Xylose isomerase (A0A0D3EC68) in Brassica oleracea

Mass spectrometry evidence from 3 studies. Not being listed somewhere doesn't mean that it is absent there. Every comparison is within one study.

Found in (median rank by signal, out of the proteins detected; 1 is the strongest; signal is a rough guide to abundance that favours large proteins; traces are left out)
- fermented cabbage (microbial community with Brassica oleracea)	no. 310 of 1000 (1 study)
- leaf	no. 1100 of 5200 (1 study)

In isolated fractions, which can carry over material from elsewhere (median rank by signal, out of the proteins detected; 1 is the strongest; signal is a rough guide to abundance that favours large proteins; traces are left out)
- apoplast, extracellular vesicles	no. 120 of 890 (1 study)